**Extracellular vesicle proteins from JC polyomavirus-infected versus mock-infected human iPSC-derived astrocytes, day 28 (rows 1–257 of 773)**

Human iPSC-derived astrocytes were infected with JC polyomavirus Mad-1 or mock-infected. Four weeks later, small extracellular vesicles were pelleted from the culture medium by ultracentrifugation and compared by label-free mass spectrometry. Lytic JC virus infection replicates the viral genome in the host nucleus and eventually kills the cell.

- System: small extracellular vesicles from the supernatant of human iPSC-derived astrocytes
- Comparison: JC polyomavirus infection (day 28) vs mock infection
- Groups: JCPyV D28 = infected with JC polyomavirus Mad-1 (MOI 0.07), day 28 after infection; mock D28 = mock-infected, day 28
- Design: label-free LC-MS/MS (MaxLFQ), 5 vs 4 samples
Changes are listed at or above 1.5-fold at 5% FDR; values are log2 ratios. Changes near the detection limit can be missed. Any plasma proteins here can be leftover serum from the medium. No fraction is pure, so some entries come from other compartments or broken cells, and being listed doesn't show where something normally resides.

Of 3606 proteins compared, 505 were higher and 268 lower in “JCPyV D28” than in “mock D28”.

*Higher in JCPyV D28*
- FEN1 (Flap endonuclease 1) — +7.8, 5/5 agree
- SMC4 (Structural maintenance of chromosomes protein 4) — +7.3, 5/5 agree
- RRM1 (Ribonucleoside-diphosphate reductase large subunit) — +6.6, 5/5 agree
- SMC2 (Structural maintenance of chromosomes protein 2) — +5.3, 5/5 agree
- SMC1A (Structural maintenance of chromosomes protein 1A) — +5.0, 5/5 agree
- XRCC5 (X-ray repair cross-complementing protein 5) — +5.0, 5/5 agree
- ILF3 (Interleukin enhancer-binding factor 3) — +4.8, 5/5 agree
- CCAR2 (Cell cycle and apoptosis regulator protein 2) — +4.5, 5/5 agree
- NASP (Nuclear autoantigenic sperm protein) — +4.4, 5/5 agree
- KHDRBS1 (KH domain-containing, RNA-binding, signal transduction-associated protein 1) — +4.4, 5/5 agree
- RALY (RNA-binding protein Raly) — +4.3, 5/5 agree
- PRKDC (DNA-dependent protein kinase catalytic subunit) — +4.1, 5/5 agree
- SF3B3 (Splicing factor 3B subunit 3) — +4.1, 5/5 agree
- DDX5 (Probable ATP-dependent RNA helicase DDX5) — +4.0, 5/5 agree
- EIF4A3 (Eukaryotic initiation factor 4A-III) — +4.0, 5/5 agree
- DHX9 (ATP-dependent RNA helicase A) — +3.9, 5/5 agree
- LUC7L2 (Putative RNA-binding protein Luc7-like 2) — +3.9, 5/5 agree
- NSUN2 (RNA cytosine C(5)-methyltransferase NSUN2) — +3.9, 5/5 agree
- SRSF10 (Serine/arginine-rich splicing factor 10) — +3.9, 5/5 agree
- TRA2B (Transformer-2 protein homolog beta) — +3.8, 5/5 agree
- SRSF9 (Serine/arginine-rich splicing factor 9) — +3.8, 5/5 agree
- PRPF40A (Pre-mRNA-processing factor 40 homolog A) — +3.8, 5/5 agree
- SYNE2 (Nesprin-2) — +3.8, 5/5 agree
- SNRNP200 (U5 small nuclear ribonucleoprotein 200 kDa helicase) — +3.7, 5/5 agree
- SRRM2 (Serine/arginine repetitive matrix protein 2) — +3.7, 5/5 agree
- SNRNP70 (U1 small nuclear ribonucleoprotein 70 kDa) — +3.7, 5/5 agree
- UBA2 (SUMO-activating enzyme subunit 2) — +3.7, 5/5 agree
- DHFR (Dihydrofolate reductase) — +3.6, 5/5 agree
- XRCC6 (X-ray repair cross-complementing protein 6) — +3.6, 5/5 agree
- HNRNPU (Heterogeneous nuclear ribonucleoprotein U) — +3.5, 5/5 agree
- SF3B2 (Splicing factor 3B subunit 2) — +3.5, 5/5 agree
- HNRNPUL1 (Heterogeneous nuclear ribonucleoprotein U-like protein 1) — +3.5, 5/5 agree
- HNRNPUL2 (Heterogeneous nuclear ribonucleoprotein U-like protein 2) — +3.5, 5/5 agree
- CIT (Citron Rho-interacting kinase) — +3.5, 5/5 agree
- SRSF2 (Serine/arginine-rich splicing factor 2) — +3.5, 5/5 agree
- KPNA2 (Importin subunit alpha-1) — +3.5, 5/5 agree
- SMC3 (Structural maintenance of chromosomes protein 3) — +3.4, 5/5 agree
- RCC2 (Protein RCC2) — +3.4, 5/5 agree
- NONO (Non-POU domain-containing octamer-binding protein) — +3.3, 5/5 agree
- HNRNPAB (Heterogeneous nuclear ribonucleoprotein A/B) — +3.3, 5/5 agree
- PARP1 (Poly [ADP-ribose] polymerase 1) — +3.2, 5/5 agree
- PPM1G (Protein phosphatase 1G) — +3.2, 5/5 agree
- RBM25 (RNA-binding protein 25) — +3.2, 5/5 agree
- GMPS (GMP synthase [glutamine-hydrolyzing]) — +3.2, 5/5 agree
- SMARCC2 (SWI/SNF complex subunit SMARCC2) — +3.1, 5/5 agree
- SRSF6 (Serine/arginine-rich splicing factor 6) — +3.0, 5/5 agree
- BUB3 (Mitotic checkpoint protein BUB3) — +3.0, 5/5 agree
- COLGALT1 (Procollagen galactosyltransferase 1) — +3.0, 5/5 agree
- PNN (Pinin) — +3.0, 5/5 agree
- SNRPD1 (Small nuclear ribonucleoprotein Sm D1) — +2.9, 5/5 agree
- DUT (Deoxyuridine 5'-triphosphate nucleotidohydrolase, mitochondrial) — +2.9, 5/5 agree
- DDX17 (Probable ATP-dependent RNA helicase DDX17) — +2.9, 5/5 agree
- HNRNPR (Heterogeneous nuclear ribonucleoprotein R) — +2.9, 5/5 agree
- HNRNPC (Heterogeneous nuclear ribonucleoproteins C1/C2) — +2.9, 5/5 agree
- TRIM28 (Transcription intermediary factor 1-beta) — +2.9, 5/5 agree
- DDX39B (Spliceosome RNA helicase DDX39B) — +2.9, 5/5 agree
- PCNA (Proliferating cell nuclear antigen) — +2.9, 5/5 agree
- SRSF11 (Serine/arginine-rich splicing factor 11) — +2.8, 5/5 agree
- MATR3 (Matrin-3) — +2.7, 5/5 agree
- PRPF19 (Pre-mRNA-processing factor 19) — +2.7, 5/5 agree
- SNRPD2 (Small nuclear ribonucleoprotein Sm D2) — +2.7, 5/5 agree
- HNRNPL (Heterogeneous nuclear ribonucleoprotein L) — +2.6, 5/5 agree
- ALYREF (THO complex subunit 4) — +2.6, 5/5 agree
- RAD50 (DNA repair protein RAD50) — +2.6, 5/5 agree
- SFPQ (Splicing factor, proline- and glutamine-rich) — +2.6, 5/5 agree
- DICER1 (Endoribonuclease Dicer) — +2.6, 5/5 agree
- SRSF4 (Serine/arginine-rich splicing factor 4) — +2.5, 5/5 agree
- ELAVL1 (ELAV-like protein 1) — +2.5, 5/5 agree
- ADAR (Double-stranded RNA-specific adenosine deaminase) — +2.5, 5/5 agree
- SORT1 (Sortilin) — +2.5, 5/5 agree
- SNRPD3 (Small nuclear ribonucleoprotein Sm D3) — +2.4, 5/5 agree
- U2AF1 (Splicing factor U2AF 35 kDa subunit) — +2.4, 5/5 agree
- CKS1B (Cyclin-dependent kinases regulatory subunit 1) — +2.3, 5/5 agree
- SRRM1 (Serine/arginine repetitive matrix protein 1) — +2.3, 5/5 agree
- HNRNPM (Heterogeneous nuclear ribonucleoprotein M) — +2.3, 5/5 agree
- LMNB1 (Lamin-B1) — +2.3, 5/5 agree
- SUB1 (Activated RNA polymerase II transcriptional coactivator p15) — +2.3, 5/5 agree
- SSB (Lupus La protein) — +2.3, 5/5 agree
- RBMX (RNA-binding motif protein, X chromosome) — +2.3, 5/5 agree
- SF3A3 (Splicing factor 3A subunit 3) — +2.3, 5/5 agree
- FBL (rRNA 2'-O-methyltransferase fibrillarin) — +2.3, 5/5 agree
- CDK1 (Cyclin-dependent kinase 1) — +2.3, 5/5 agree
- SNRPE (Small nuclear ribonucleoprotein E) — +2.3, 5/5 agree
- SF3B6 (Splicing factor 3B subunit 6) — +2.2, 5/5 agree
- GOLIM4 (Golgi integral membrane protein 4) — +2.2, 5/5 agree
- GGH (Gamma-glutamyl hydrolase) — +2.2, 5/5 agree

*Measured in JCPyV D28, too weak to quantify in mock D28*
- P03089 (Major capsid protein VP1) from JC polyomavirus — 5/5 replicates
- P03095 (Minor capsid protein VP2) from JC polyomavirus — 5/5 replicates
- P03072 (Large T antigen) from JC polyomavirus — 5/5 replicates
- TOP2A (DNA topoisomerase 2-alpha) — 5/5 replicates
- MCM3 (DNA replication licensing factor MCM3) — 5/5 replicates
- P03083 (Small t antigen) from JC polyomavirus — 5/5 replicates
- MCM7 (DNA replication licensing factor MCM7) — 5/5 replicates
- MCM4 (DNA replication licensing factor MCM4) — 5/5 replicates
- SSRP1 (FACT complex subunit SSRP1) — 5/5 replicates
- HNRNPA0 (Heterogeneous nuclear ribonucleoprotein A0) — 5/5 replicates
- MCM6 (DNA replication licensing factor MCM6) — 5/5 replicates
- NDC80 (Kinetochore protein NDC80 homolog) — 5/5 replicates
- NCAPH (Condensin complex subunit 2) — 5/5 replicates
- RCC1 (Regulator of chromosome condensation) — 5/5 replicates
- MSH2 (DNA mismatch repair protein Msh2) — 5/5 replicates
- PSPC1 (Paraspeckle component 1) — 5/5 replicates
- MCM2 (DNA replication licensing factor MCM2) — 5/5 replicates
- NCAPD2 (Condensin complex subunit 1) — 5/5 replicates
- KIF2C (Kinesin-like protein KIF2C) — 5/5 replicates
- PRPF8 (Pre-mRNA-processing-splicing factor 8) — 5/5 replicates
- SUPT5H (Transcription elongation factor SPT5) — 5/5 replicates
- SMCHD1 (Structural maintenance of chromosomes flexible hinge domain-containing protein 1) — 5/5 replicates
- CCNB1 (G2/mitotic-specific cyclin-B1) — 5/5 replicates
- HDAC2 (Histone deacetylase 2) — 5/5 replicates
- SPC25 (Kinetochore protein Spc25) — 5/5 replicates
- PRPF6 (Pre-mRNA-processing factor 6) — 5/5 replicates
- CENPF (Centromere protein F) — 5/5 replicates
- SRSF7 (Serine/arginine-rich splicing factor 7) — 5/5 replicates
- NUF2 (Kinetochore protein Nuf2) — 5/5 replicates
- POLR2A (DNA-directed RNA polymerase II subunit RPB1) — 5/5 replicates
- HAT1 (Histone acetyltransferase type B catalytic subunit) — 5/5 replicates
- HMGA1 (High mobility group protein HMG-I/HMG-Y) — 4/5 replicates
- CHEK1 (Serine/threonine-protein kinase Chk1) — 5/5 replicates
- XRN2 (5'-3' exoribonuclease 2) — 5/5 replicates
- TRA2A (Transformer-2 protein homolog alpha) — 5/5 replicates
- TACC3 (Transforming acidic coiled-coil-containing protein 3) — 4/5 replicates
- TYMS (Thymidylate synthase) — 5/5 replicates
- KIF4A (Chromosome-associated kinesin KIF4A) — 5/5 replicates
- NUMA1 (Nuclear mitotic apparatus protein 1) — 5/5 replicates
- LIG1 (DNA ligase 1) — 5/5 replicates
- HMMR (Hyaluronan mediated motility receptor) — 4/5 replicates
- SPC24 (Kinetochore protein Spc24) — 5/5 replicates
- DDX21 (Nucleolar RNA helicase 2) — 5/5 replicates
- PSIP1 (PC4 and SFRS1-interacting protein) — 5/5 replicates
- SRSF5 (Serine/arginine-rich splicing factor 5) — 5/5 replicates
- DIS3 (Exosome complex exonuclease RRP44) — 5/5 replicates
- MKI67 (Proliferation marker protein Ki-67) — 5/5 replicates
- IRF2BPL (Probable E3 ubiquitin-protein ligase IRF2BPL) — 5/5 replicates
- BCL2L2/PABPN1 (Bcl-2-like protein 2) — 4/5 replicates
- CIP2A (Protein CIP2A) — 5/5 replicates
- MRTO4 (mRNA turnover protein 4 homolog) — 5/5 replicates
- MTA2 (Metastasis-associated protein MTA2) — 5/5 replicates
- EWSR1 (RNA-binding protein EWS) — 5/5 replicates
- CPSF7 (Cleavage and polyadenylation specificity factor subunit 7) — 5/5 replicates
- CHERP (Calcium homeostasis endoplasmic reticulum protein) — 4/5 replicates
- CPSF6 (Cleavage and polyadenylation specificity factor subunit 6) — 5/5 replicates
- POLD1 (DNA polymerase delta catalytic subunit) — 4/5 replicates
- OAS3 (2'-5'-oligoadenylate synthase 3) — 4/5 replicates
- PAF1 (RNA polymerase II-associated factor 1 homolog) — 5/5 replicates
- CDCA3 (Cell division cycle-associated protein 3) — 5/5 replicates
- RFC4 (Replication factor C subunit 4) — 5/5 replicates
- CDC5L (Cell division cycle 5-like protein) — 4/5 replicates
- ASRGL1 (Isoaspartyl peptidase/L-asparaginase) — 5/5 replicates
- NCAPG (Condensin complex subunit 3) — 5/5 replicates
- SEC23IP (SEC23-interacting protein) — 5/5 replicates
- PLRG1 (Pleiotropic regulator 1) — 5/5 replicates
- CDK2 (Cyclin-dependent kinase 2) — 5/5 replicates
- TSR1 (Pre-rRNA-processing protein TSR1 homolog) — 5/5 replicates
- CKAP2 (Cytoskeleton-associated protein 2) — 5/5 replicates
- NCBP1 (Nuclear cap-binding protein subunit 1) — 4/5 replicates
- PRPF31 (U4/U6 small nuclear ribonucleoprotein Prp31) — 5/5 replicates
- MSH6 (DNA mismatch repair protein Msh6) — 4/5 replicates
- MRE11 (Double-strand break repair protein MRE11) — 4/5 replicates
- ZNF326 (DBIRD complex subunit ZNF326) — 5/5 replicates
- TMPO (Lamina-associated polypeptide 2, isoform alpha) — 5/5 replicates
- ANLN (Anillin) — 5/5 replicates
- HNRNPLL (Heterogeneous nuclear ribonucleoprotein L-like) — 4/5 replicates
- RRM2 (Ribonucleoside-diphosphate reductase subunit M2) — 5/5 replicates
- GINS3 (DNA replication complex GINS protein PSF3) — 5/5 replicates
- PRC1 (Protein regulator of cytokinesis 1) — 5/5 replicates
- SNRNP40 (U5 small nuclear ribonucleoprotein 40 kDa protein) — 5/5 replicates
- PRPF4 (U4/U6 small nuclear ribonucleoprotein Prp4) — 5/5 replicates
- EXOSC2 (Exosome complex component RRP4) — 5/5 replicates
- DCPS (m7GpppX diphosphatase) — 5/5 replicates
- PRIM1 (DNA primase small subunit) — 4/5 replicates
- TP53BP1 (TP53-binding protein 1) — 4/5 replicates

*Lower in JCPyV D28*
- SMOC1 (SPARC-related modular calcium-binding protein 1) — -5.2, 4/4 agree
- CHADL (Chondroadherin-like protein) — -2.7, 5/5 agree
- COL26A1 (Collagen alpha-1(XXVI) chain) — -2.6, 4/4 agree
- EHD3 (EH domain-containing protein 3) — -2.2, 5/5 agree
- PLTP (Phospholipid transfer protein) — -2.0, 2/2 agree
- PLXNB3 (Plexin-B3) — -1.9, 5/5 agree
- C4A/C4B (Complement C4-A) — -1.9, 2/2 agree
- STON1 (Stonin-1) — -1.9, 5/5 agree
- TMEM132A (Transmembrane protein 132A) — -1.9, 5/5 agree
- RFTN1 (Raftlin) — -1.8, 5/5 agree
- PLAT (Tissue-type plasminogen activator) — -1.7, 5/5 agree
- GPM6B (Neuronal membrane glycoprotein M6-b) — -1.7, 5/5 agree
- PHLDA3 (Pleckstrin homology-like domain family A member 3) — -1.7, 4/4 agree
- NEO1 (Neogenin) — -1.7, 5/5 agree
- MCC (Colorectal mutant cancer protein) — -1.7, 5/5 agree
- ANGPTL2 (Angiopoietin-related protein 2) — -1.7, 5/5 agree
- UBXN6 (UBX domain-containing protein 6) — -1.6, 5/5 agree
- NETO2 (Neuropilin and tolloid-like protein 2) — -1.6, 4/4 agree
- ATP13A2 (Polyamine-transporting ATPase 13A2) — -1.6, 2/2 agree
- FGF1 (Fibroblast growth factor 1) — -1.5, 5/5 agree
- PLCD3 (1-phosphatidylinositol 4,5-bisphosphate phosphodiesterase delta-3) — -1.5, 5/5 agree
- RGS12 (Regulator of G-protein signaling 12) — -1.5, 5/5 agree
- PELI1 (E3 ubiquitin-protein ligase pellino homolog 1) — -1.5, 4/4 agree
- LIX1L (LIX1-like protein) — -1.5, 5/5 agree
- EPB41L1 (Band 4.1-like protein 1) — -1.5, 5/5 agree
- GIPC1 (PDZ domain-containing protein GIPC1) — -1.5, 5/5 agree
- CAPS (Calcyphosin) — -1.5, 5/5 agree
- FYN (Tyrosine-protein kinase Fyn) — -1.5, 5/5 agree
- EPHA4 (Ephrin type-A receptor 4) — -1.5, 4/4 agree
- FTH1 (Ferritin heavy chain) — -1.5, 5/5 agree
- WASF3 (Actin-binding protein WASF3) — -1.4, 5/5 agree
- DLG5 (Disks large homolog 5) — -1.4, 5/5 agree
- PLEKHA4 (Pleckstrin homology domain-containing family A member 4) — -1.4, 5/5 agree
- LRIG1 (Leucine-rich repeats and immunoglobulin-like domains protein 1) — -1.4, 5/5 agree
- DIP2B (Disco-interacting protein 2 homolog B) — -1.4, 5/5 agree
- EPB41L3 (Band 4.1-like protein 3) — -1.4, 5/5 agree
- CTNND2 (Catenin delta-2) — -1.4, 5/5 agree
- TOM1 (Target of Myb1 membrane trafficking protein) — -1.4, 5/5 agree
- F3 (Tissue factor) — -1.4, 5/5 agree
- TTYH1 (Protein tweety homolog 1) — -1.4, 5/5 agree
- CBARP (Voltage-dependent calcium channel beta subunit-associated regulatory protein) — -1.4, 5/5 agree
- PLSCR3 (Phospholipid scramblase 3) — -1.4, 5/5 agree
- GNB2 (Guanine nucleotide-binding protein G(I)/G(S)/G(T) subunit beta-2) — -1.4, 5/5 agree
- MEGF10 (Multiple epidermal growth factor-like domains protein 10) — -1.3, 3/3 agree
- GNB1 (Guanine nucleotide-binding protein G(I)/G(S)/G(T) subunit beta-1) — -1.3, 5/5 agree
- FRMD8 (FERM domain-containing protein 8) — -1.3, 5/5 agree
- PEA15 (Astrocytic phosphoprotein PEA-15) — -1.3, 5/5 agree
- PTPRZ1 (Receptor-type tyrosine-protein phosphatase zeta) — -1.3, 5/5 agree
- WWTR1 (WW domain-containing transcription regulator protein 1) — -1.3, 4/4 agree
- PRXL2B (Prostamide/prostaglandin F synthase) — -1.3, 5/5 agree
- VPS37C (Vacuolar protein sorting-associated protein 37C) — -1.3, 5/5 agree
- CRADD (Death domain-containing protein CRADD) — -1.3, 2/2 agree
- ADGRL1 (Adhesion G protein-coupled receptor L1) — -1.3, 3/3 agree
- GJA1 (Gap junction alpha-1 protein) — -1.3, 5/5 agree
- PLXNA3 (Plexin-A3) — -1.3, 5/5 agree
- FOLR1 (Folate receptor alpha) — -1.3, 3/3 agree
- CCM2 (Cerebral cavernous malformations 2 protein) — -1.3, 5/5 agree
- ARVCF (Splicing regulator ARVCF) — -1.3, 5/5 agree
- ANTXR1 (Anthrax toxin receptor 1) — -1.3, 5/5 agree
- C1orf198 (Uncharacterized protein C1orf198) — -1.3, 5/5 agree
- NRG1 (Pro-neuregulin-1, membrane-bound isoform) — -1.3, 5/5 agree
- PYM1 (Partner of Y14 and mago) — -1.3, 2/2 agree
- PHLDB1 (Pleckstrin homology-like domain family B member 1) — -1.3, 5/5 agree
- CADM4 (Cell adhesion molecule 4) — -1.2, 5/5 agree
- GRIA1 (Glutamate receptor 1) — -1.2, 5/5 agree
- PDLIM2 (PDZ and LIM domain protein 2) — -1.2, 3/3 agree
- SLC39A10 (Zinc transporter ZIP10) — -1.2, 5/5 agree
- IGSF8 (Immunoglobulin superfamily member 8) — -1.2, 5/5 agree
- TBC1D10B (TBC1 domain family member 10B) — -1.2, 5/5 agree
- CHMP1B (Charged multivesicular body protein 1b) — -1.2, 5/5 agree
- RAP2A (Ras-related protein Rap-2a) — -1.2, 5/5 agree
- SLC26A2 (Sulfate transporter) — -1.2, 4/4 agree
- SH3BP4 (SH3 domain-binding protein 4) — -1.2, 5/5 agree
- DOP1B (Protein DOP1B) — -1.2, 5/5 agree
- STAMBP (STAM-binding protein) — -1.2, 5/5 agree
- CTNND1 (Catenin delta-1) — -1.2, 5/5 agree
- ZYX (Zyxin) — -1.2, 5/5 agree
- PALM (Paralemmin-1) — -1.2, 5/5 agree
- LRP8 (Low-density lipoprotein receptor-related protein 8) — -1.2, 5/5 agree
- DDAH2 (Putative hydrolase DDAH2) — -1.2, 5/5 agree
- GAB1 (GRB2-associated-binding protein 1) — -1.2, 5/5 agree
- PLCD1 (1-phosphatidylinositol 4,5-bisphosphate phosphodiesterase delta-1) — -1.2, 5/5 agree
- MINK1 (Misshapen-like kinase 1) — -1.2, 5/5 agree
- MVB12B (Multivesicular body subunit 12B) — -1.2, 5/5 agree
- IGDCC4 (Immunoglobulin superfamily DCC subclass member 4) — -1.2, 5/5 agree

Among the increases are DNA topoisomerase 2-alpha, MCM subunits, Ku70 and Ku80 (XRCC6, XRCC5), DNA-PKcs, FEN1 and RRM1, together with many splicing factors; these are mostly nuclear proteins. By this stage infected cultures may shed nuclear material from lysing cells into the vesicle pellet. Among the decreases are secreted matrix and signalling proteins such as SMOC1, chondroadherin-like protein, collagen XXVI and tissue plasminogen activator. The replicates are repeated cultures of astrocytes derived from only two donors, so they are not independent individuals.